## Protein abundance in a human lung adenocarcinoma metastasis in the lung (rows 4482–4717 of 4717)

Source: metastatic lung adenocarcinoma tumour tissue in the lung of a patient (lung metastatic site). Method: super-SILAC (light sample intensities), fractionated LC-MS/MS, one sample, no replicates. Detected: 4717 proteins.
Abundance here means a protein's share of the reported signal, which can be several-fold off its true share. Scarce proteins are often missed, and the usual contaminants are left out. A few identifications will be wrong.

| gene | protein id | description | abundance (ppm) |
| --- | --- | --- | --- |
| CHCHD5 | Q9BSY4 | Coiled-coil-helix-coiled-coil-helix domain-containing protein 5 | 0.8 |
| YPEL5 | P62699 | Protein yippee-like 5 | 0.8 |
| CALCOCO2 | Q13137 | Calcium-binding and coiled-coil domain-containing protein 2 | 0.8 |
| SYNRG | Q9UMZ2 | Synergin gamma | 0.79 |
| COQ8A | Q8NI60 | Atypical kinase COQ8A, mitochondrial | 0.79 |
| ELP3 | Q9H9T3 | Elongator complex protein 3 | 0.79 |
| VIRMA | Q69YN4 | Protein virilizer homolog | 0.79 |
| DMXL2 | Q8TDJ6 | DmX-like protein 2 | 0.79 |
| SCAF8 | Q9UPN6 | SR-related and CTD-associated factor 8 | 0.79 |
| NOC3L | Q8WTT2 | Nucleolar complex protein 3 homolog | 0.79 |
| CEP97 | Q8IW35 | Centrosomal protein of 97 kDa | 0.79 |
| PECR | Q9BY49 | Peroxisomal trans-2-enoyl-CoA reductase | 0.79 |
| ESF1 | Q9H501 | ESF1 homolog | 0.78 |
| NOSIP | Q9Y314 | Nitric oxide synthase-interacting protein | 0.77 |
| STAB1 | Q9NY15 | Stabilin-1 | 0.77 |
| CYP4F11/CYP4F3/CYP4F2/… | Q9HBI6 | Cytochrome P450 4F11 | 0.76 |
| TTK | P33981 | Dual specificity protein kinase TTK | 0.75 |
| CCDC80 | Q76M96 | Coiled-coil domain-containing protein 80 | 0.75 |
| CXXC1 | Q9P0U4 | CXXC-type zinc finger protein 1 | 0.75 |
| SH2D4A | Q9H788 | SH2 domain-containing protein 4A | 0.74 |
| XP_006725429 | XP_006725429 |  | 0.74 |
| PPP1R12C | Q9BZL4 | Protein phosphatase 1 regulatory subunit 12C | 0.74 |
| LLGL1 | Q15334 | Lethal(2) giant larvae protein homolog 1 | 0.73 |
| DPP7 | Q9UHL4 | Dipeptidyl peptidase 2 | 0.73 |
| TRAPPC6B | Q86SZ2 | Trafficking protein particle complex subunit 6B | 0.73 |
| SNX15 | Q9NRS6 | Sorting nexin-15 | 0.73 |
| FMR1 | Q06787 | Fragile X messenger ribonucleoprotein 1 | 0.73 |
| CENPB | P07199 | Major centromere autoantigen B | 0.72 |
| EFR3A | Q14156 | Protein EFR3 homolog A | 0.72 |
| ZFTRAF1 | P0DTL6 | Zinc finger TRAF-type-containing protein 1 | 0.72 |
| BCAT1 | P54687 | Branched-chain-amino-acid aminotransferase, cytosolic | 0.71 |
| NAA30 | Q147X3 | N-alpha-acetyltransferase 30 | 0.71 |
| SPAST | Q9UBP0 | Spastin | 0.71 |
| B4GAT1 | O43505 | Beta-1,4-glucuronyltransferase 1 | 0.71 |
| GTF2E1 | P29083 | General transcription factor IIE subunit 1 | 0.7 |
| DNMBP | Q6XZF7 | Dynamin-binding protein | 0.7 |
| CORO2A | Q92828 | Coronin-2A | 0.7 |
| METTL16 | Q86W50 | RNA N(6)-adenosine-methyltransferase METTL16 | 0.69 |
| KIF4A | O95239 | Chromosome-associated kinesin KIF4A | 0.69 |
| NCDN | Q9UBB6 | Neurochondrin | 0.69 |
| UBL7 | Q96S82 | Ubiquitin-like protein 7 | 0.68 |
| MAZ | P56270 | Myc-associated zinc finger protein | 0.68 |
| MAD2L1 | Q13257 | Mitotic spindle assembly checkpoint protein MAD2A | 0.68 |
| MICU2 | Q8IYU8 | Calcium uptake protein 2, mitochondrial | 0.68 |
| TTC19 | Q6DKK2 | Tetratricopeptide repeat protein 19, mitochondrial | 0.68 |
| MED27 | Q6P2C8 | Mediator of RNA polymerase II transcription subunit 27 | 0.67 |
| NFXL1 | Q6ZNB6 | NF-X1-type zinc finger protein NFXL1 | 0.67 |
| JUND | P17535 | Transcription factor JunD | 0.67 |
| XP_006715190 | XP_006715190 |  | 0.66 |
| EXOC6 | Q8TAG9 | Exocyst complex component 6 | 0.66 |
| NECTIN4 | Q96NY8 | Nectin-4 | 0.66 |
| ALG2 | Q9H553 | Alpha-1,3/1,6-mannosyltransferase ALG2 | 0.66 |
| PSMG2 | Q969U7 | Proteasome assembly chaperone 2 | 0.66 |
| NPEPL1 | Q8NDH3 | Probable aminopeptidase NPEPL1 | 0.66 |
| SKA1 | Q96BD8 | SKA complex subunit 1 | 0.66 |
| TRMT11 | Q7Z4G4 | tRNA (guanine(10)-N(2))-methyltransferase TRMT11 | 0.66 |
| PHIP | Q8WWQ0 | PH-interacting protein | 0.65 |
| CGGBP1 | Q9UFW8 | CGG triplet repeat-binding protein 1 | 0.64 |
| INTS4 | Q96HW7 | Integrator complex subunit 4 | 0.64 |
| FEZ2 | Q9UHY8 | Fasciculation and elongation protein zeta-2 | 0.63 |
| CMTR1 | Q8N1G2 | Cap-specific mRNA (nucleoside-2'-O-)-methyltransferase 1 | 0.63 |
| CUTC | Q9NTM9 | Copper homeostasis protein cutC homolog | 0.63 |
| MON1B | Q7L1V2 | Vacuolar fusion protein MON1 homolog B | 0.63 |
| POMP | Q9Y244 | Proteasome maturation protein | 0.63 |
| CANT1 | Q8WVQ1 | Soluble calcium-activated nucleotidase 1 | 0.62 |
| MYO5A | Q9Y4I1 | Unconventional myosin-Va | 0.61 |
| PALM | O75781 | Paralemmin-1 | 0.61 |
| PVR | P15151 | Poliovirus receptor | 0.6 |
| CCDC12 | Q8WUD4 | Coiled-coil domain-containing protein 12 | 0.6 |
| NDUFAF7 | Q7L592 | Protein arginine methyltransferase NDUFAF7, mitochondrial | 0.6 |
| ANKRD28 | O15084 | Serine/threonine-protein phosphatase 6 regulatory ankyrin repeat subunit A | 0.6 |
| AKAP17A | Q02040 | A-kinase anchor protein 17A | 0.6 |
| THG1L | Q9NWX6 | Probable tRNA(His) guanylyltransferase | 0.6 |
| MBD3 | O95983 | Methyl-CpG-binding domain protein 3 | 0.6 |
| PRKAR2B | P31323 | cAMP-dependent protein kinase type II-beta regulatory subunit | 0.59 |
| PLEKHA5 | Q9HAU0 | Pleckstrin homology domain-containing family A member 5 | 0.59 |
| PSEN1 | P49768 | Presenilin-1 | 0.59 |
| BET1 | O15155 | BET1 homolog | 0.59 |
| MARK3 | P27448 | MAP/microtubule affinity-regulating kinase 3 | 0.58 |
| DEGS1 | O15121 | Sphingolipid delta(4)-desaturase DES1 | 0.58 |
| TBCC | Q15814 | Tubulin-specific chaperone C | 0.57 |
| WRNIP1 | Q96S55 | ATPase WRNIP1 | 0.57 |
| H1-3 | P16402 | Histone H1.3 | 0.56 |
| CHML | P26374 | Rab proteins geranylgeranyltransferase component A 2 | 0.56 |
| GLCE | O94923 | D-glucuronyl C5-epimerase | 0.56 |
| MTFR1L | Q9H019 | Mitochondrial fission regulator 1-like | 0.55 |
| WDR54 | Q9H977 | WD repeat-containing protein 54 | 0.55 |
| CHM | P24386 | Rab proteins geranylgeranyltransferase component A 1 | 0.55 |
| PDCL | Q13371 | Phosducin-like protein | 0.54 |
| HSDL1 | Q3SXM5 | Inactive hydroxysteroid dehydrogenase-like protein 1 | 0.54 |
| XP_005267576 | XP_005267576 |  | 0.54 |
| SLC30A1 | Q9Y6M5 | Proton-coupled zinc antiporter SLC30A1 | 0.54 |
| GOLGA1 | Q92805 | Golgin subfamily A member 1 | 0.54 |
| FRMD8 | Q9BZ67 | FERM domain-containing protein 8 | 0.54 |
| VPS11 | Q9H270 | Vacuolar protein sorting-associated protein 11 homolog | 0.53 |
| EHHADH | Q08426 | Peroxisomal bifunctional enzyme | 0.53 |
| BRD7 | Q9NPI1 | Bromodomain-containing protein 7 | 0.53 |
| CD180 | Q99467 | CD180 antigen | 0.53 |
| RABL3 | Q5HYI8 | Rab-like protein 3 | 0.53 |
| SIPA1 | Q96FS4 | Signal-induced proliferation-associated protein 1 | 0.53 |
| CEP250 | Q9BV73 | Centrosome-associated protein CEP250 | 0.53 |
| RSBN1L | Q6PCB5 | Lysine-specific demethylase RSBN1L | 0.52 |
| MAP3K2 | Q9Y2U5 | Mitogen-activated protein kinase kinase kinase 2 | 0.52 |
| CHUK | O15111 | Inhibitor of nuclear factor kappa-B kinase subunit alpha | 0.52 |
| APOBEC3F | Q8IUX4 | DNA dC->dU-editing enzyme APOBEC-3F | 0.51 |
| CIP2A | Q8TCG1 | Protein CIP2A | 0.51 |
| PMS1 | P54277 | PMS1 protein homolog 1 | 0.51 |
| RBMS2 | Q15434 | RNA-binding motif, single-stranded-interacting protein 2 | 0.51 |
| EHMT1 | Q9H9B1 | Histone-lysine N-methyltransferase EHMT1 | 0.5 |
| NOA1 | Q8NC60 | Nitric oxide-associated protein 1 | 0.5 |
| XP_005267063 | XP_005267063 |  | 0.5 |
| UQCC2 | Q9BRT2 | Ubiquinol-cytochrome c reductase complex assembly factor 2 | 0.49 |
| ENY2 | Q9NPA8 | Transcription and mRNA export factor ENY2 | 0.49 |
| XP_006726110 | XP_006726110 |  | 0.49 |
| TMEM192 | Q8IY95 | Transmembrane protein 192 | 0.49 |
| HAUS5 | O94927 | HAUS augmin-like complex subunit 5 | 0.48 |
| PACS1 | Q6VY07 | Phosphofurin acidic cluster sorting protein 1 | 0.48 |
| DAXX | Q9UER7 | Death domain-associated protein 6 | 0.48 |
| ANAPC4 | Q9UJX5 | Anaphase-promoting complex subunit 4 | 0.48 |
| SSNA1 | O43805 | Microtubule nucleation factor SSNA1 | 0.48 |
| NAXD | Q8IW45 | ATP-dependent (S)-NAD(P)H-hydrate dehydratase | 0.47 |
| PALS1 | Q8N3R9 | Protein PALS1 | 0.47 |
| XP_005252497 | XP_005252497 |  | 0.47 |
| RBM6 | P78332 | RNA-binding protein 6 | 0.46 |
| ATP6AP2 | O75787 | Renin receptor | 0.46 |
| USP28 | Q96RU2 | Ubiquitin carboxyl-terminal hydrolase 28 | 0.46 |
| SPTLC2 | O15270 | Serine palmitoyltransferase 2 | 0.46 |
| PARP14 | Q460N5 | Protein mono-ADP-ribosyltransferase PARP14 | 0.46 |
| GTPBP10 | A4D1E9 | GTP-binding protein 10 | 0.45 |
| STK17B | O94768 | Serine/threonine-protein kinase 17B | 0.44 |
| FZR1 | Q9UM11 | Fizzy-related protein homolog | 0.44 |
| MDN1 | Q9NU22 | Midasin | 0.43 |
| ZNG1E | Q5RIA9 | Zinc-regulated GTPase metalloprotein activator 1E | 0.43 |
| GAN | Q9H2C0 | Gigaxonin | 0.43 |
| QPCTL | Q9NXS2 | Glutaminyl-peptide cyclotransferase-like protein | 0.42 |
| HERC1 | Q15751 | Probable E3 ubiquitin-protein ligase HERC1 | 0.42 |
| PLK1 | P53350 | Serine/threonine-protein kinase PLK1 | 0.42 |
| MTRR | Q9UBK8 | Methionine synthase reductase | 0.41 |
| RNF214 | Q8ND24 | RING finger protein 214 | 0.41 |
| DOCK10 | Q96BY6 | Dedicator of cytokinesis protein 10 | 0.41 |
| CASTOR2 | A6NHX0 | Cytosolic arginine sensor for mTORC1 subunit 2 | 0.41 |
| BAG1 | Q99933 | BAG family molecular chaperone regulator 1 | 0.4 |
| RIOK1 | Q9BRS2 | Serine/threonine-protein kinase RIO1 | 0.4 |
| NOP14 | P78316 | Nucleolar protein 14 | 0.4 |
| MSH3 | P20585 | DNA mismatch repair protein Msh3 | 0.39 |
| EI24 | O14681 | Etoposide-induced protein 2.4 homolog | 0.39 |
| FAM118B | Q9BPY3 | Protein FAM118B | 0.39 |
| HRAS | P01112 | GTPase HRas | 0.39 |
| MAN1B1 | Q9UKM7 | Endoplasmic reticulum mannosyl-oligosaccharide 1,2-alpha-mannosidase | 0.39 |
| HPF1 | Q9NWY4 | Histone PARylation factor 1 | 0.38 |
| PTDSS1 | P48651 | Phosphatidylserine synthase 1 | 0.37 |
| TSC2 | P49815 | Tuberin | 0.37 |
| DMAC2L | Q99766 | ATP synthase subunit s, mitochondrial | 0.37 |
| EXOSC5 | Q9NQT4 | Exosome complex component RRP46 | 0.37 |
| CPA4 | Q9UI42 | Carboxypeptidase A4 | 0.36 |
| CDCA8 | Q53HL2 | Borealin | 0.36 |
| CCDC51 | Q96ER9 | Mitochondrial potassium channel | 0.36 |
| ADGRE5 | P48960 | Adhesion G protein-coupled receptor E5 | 0.35 |
| VANGL1 | Q8TAA9 | Vang-like protein 1 | 0.35 |
| XP_005270310 | XP_005270310 |  | 0.35 |
| MINPP1 | Q9UNW1 | Multiple inositol polyphosphate phosphatase 1 | 0.35 |
| RELB | Q01201 | Transcription factor RelB | 0.34 |
| NAF1 | Q96HR8 | H/ACA ribonucleoprotein complex non-core subunit NAF1 | 0.34 |
| EIF2AK4 | Q9P2K8 | eIF-2-alpha kinase GCN2 | 0.34 |
| WDR70 | Q9NW82 | WD repeat-containing protein 70 | 0.33 |
| BCR | P11274 | Breakpoint cluster region protein | 0.33 |
| CPE | P16870 | Carboxypeptidase E | 0.33 |
| AIFM2 | Q9BRQ8 | Ferroptosis suppressor protein 1 | 0.33 |
| CDC45 | O75419 | Cell division control protein 45 homolog | 0.32 |
| WWC3 | Q9ULE0 | Protein WWC3 | 0.32 |
| GINS4 | Q9BRT9 | DNA replication complex GINS protein SLD5 | 0.32 |
| ALG13 | Q9NP73 | UDP-N-acetylglucosamine transferase subunit ALG13 | 0.32 |
| UBR3 | Q6ZT12 | E3 ubiquitin-protein ligase UBR3 | 0.31 |
| MMADHC | Q9H3L0 | Cobalamin trafficking protein CblD | 0.3 |
| AFAP1L2 | Q8N4X5 | Actin filament-associated protein 1-like 2 | 0.3 |
| NEDD1 | Q8NHV4 | Protein NEDD1 | 0.3 |
| EPHX2 | P34913 | Bifunctional epoxide hydrolase 2 | 0.3 |
| TXNIP | Q9H3M7 | Thioredoxin-interacting protein | 0.3 |
| LBH | Q53QV2 | Protein LBH | 0.3 |
| MED1 | Q15648 | Mediator of RNA polymerase II transcription subunit 1 | 0.29 |
| BIRC2 | Q13490 | Baculoviral IAP repeat-containing protein 2 | 0.29 |
| CCM2 | Q9BSQ5 | Cerebral cavernous malformations 2 protein | 0.29 |
| PPIP5K2 | O43314 | Inositol hexakisphosphate and diphosphoinositol-pentakisphosphate kinase 2 | 0.29 |
| GGA3 | Q9NZ52 | ADP-ribosylation factor-binding protein GGA3 | 0.29 |
| CYP2S1 | Q96SQ9 | Cytochrome P450 2S1 | 0.28 |
| USP16 | Q9Y5T5 | Ubiquitin carboxyl-terminal hydrolase 16 | 0.28 |
| SLC1A4 | P43007 | Neutral amino acid transporter A | 0.28 |
| MORF4L2 | Q15014 | Mortality factor 4-like protein 2 | 0.28 |
| TANC1 | Q9C0D5 | Protein TANC1 | 0.28 |
| GNPAT | O15228 | Dihydroxyacetone phosphate acyltransferase | 0.28 |
| PIGU | Q9H490 | GPI-anchor transamidase component PIGU | 0.28 |
| STX16 | O14662 | Syntaxin-16 | 0.28 |
| MRPS14 | O60783 | Small ribosomal subunit protein uS14m | 0.28 |
| MRPS18A | Q9NVS2 | Large ribosomal subunit protein mL66 | 0.28 |
| CCNYL1 | Q8N7R7 | Cyclin-Y-like protein 1 | 0.28 |
| XP_005260591 | XP_005260591 |  | 0.27 |
| PATL1 | Q86TB9 | Protein PAT1 homolog 1 | 0.26 |
| RALGAPA1 | Q6GYQ0 | Ral GTPase-activating protein subunit alpha-1 | 0.26 |
| C7orf25 | Q9BPX7 | UPF0415 protein C7orf25 | 0.25 |
| APOBEC3B | Q9UH17 | DNA dC->dU-editing enzyme APOBEC-3B | 0.25 |
| MAPKAP1 | Q9BPZ7 | Target of rapamycin complex 2 subunit MAPKAP1 | 0.25 |
| ITGA4 | P13612 | Integrin alpha-4 | 0.25 |
| INA | Q16352 | Alpha-internexin | 0.25 |
| XPO6 | Q96QU8 | Exportin-6 | 0.24 |
| SPOUT1 | Q5T280 | 28S rRNA (uridine-N(3))-methyltransferase | 0.23 |
| ANAPC1 | Q9H1A4 | Anaphase-promoting complex subunit 1 | 0.22 |
| RABGEF1 | Q9UJ41 | Rab5 GDP/GTP exchange factor | 0.22 |
| TRIM23 | P36406 | E3 ubiquitin-protein ligase TRIM23 | 0.22 |
| PITPNM1 | O00562 | Membrane-associated phosphatidylinositol transfer protein 1 | 0.22 |
| TRIM16 | O95361 | Tripartite motif-containing protein 16 | 0.21 |
| MAP3K20 | Q9NYL2 | Mitogen-activated protein kinase kinase kinase 20 | 0.2 |
| POLR2I | P36954 | DNA-directed RNA polymerase II subunit RPB9 | 0.2 |
| NCOA3 | Q9Y6Q9 | Nuclear receptor coactivator 3 | 0.2 |
| IRF3 | Q14653 | Interferon regulatory factor 3 | 0.19 |
| DDX20 | Q9UHI6 | Probable ATP-dependent RNA helicase DDX20 | 0.19 |
| WDR62 | O43379 | WD repeat-containing protein 62 | 0.19 |
| IFIT5 | Q13325 | Interferon-induced protein with tetratricopeptide repeats 5 | 0.19 |
| XP_006712561 | XP_006712561 |  | 0.18 |
| NOP16 | Q9Y3C1 | Nucleolar protein 16 | 0.17 |
| FSTL1 | Q12841 | Follistatin-related protein 1 | 0.17 |
| MRPL4 | Q9BYD3 | Large ribosomal subunit protein uL4m | 0.16 |
| PPP1R10 | Q96QC0 | Serine/threonine-protein phosphatase 1 regulatory subunit 10 | 0.16 |
| ARNT | P27540 | Aryl hydrocarbon receptor nuclear translocator | 0.16 |
| C5orf22 | Q49AR2 | UPF0489 protein C5orf22 | 0.16 |
| PANK2/PANK3 | Q9BZ23 | Pantothenate kinase 2, mitochondrial | 0.16 |
| SPATA20 | Q8TB22 | Spermatogenesis-associated protein 20 | 0.15 |
| ASAP1 | Q9ULH1 | Arf-GAP with SH3 domain, ANK repeat and PH domain-containing protein 1 | 0.15 |
| NOM1 | Q5C9Z4 | Nucleolar MIF4G domain-containing protein 1 | 0.15 |
| XP_005245290 | XP_005245290 |  | 0.15 |
| THNSL1 | Q8IYQ7 | Threonine synthase-like 1 | 0.14 |
| METTL13 | Q8N6R0 | eEF1A lysine and N-terminal methyltransferase | 0.14 |
| SPC24 | Q8NBT2 | Kinetochore protein Spc24 | 0.13 |
| POLA1 | P09884 | DNA polymerase alpha catalytic subunit | 0.13 |
| VPS72 | Q15906 | Vacuolar protein sorting-associated protein 72 homolog | 0.12 |
| RPS4Y2 | Q8TD47 | Small ribosomal subunit protein eS4, Y isoform 2 | 0.11 |
| DCAF1 | Q9Y4B6 | DDB1- and CUL4-associated factor 1 | 0.099 |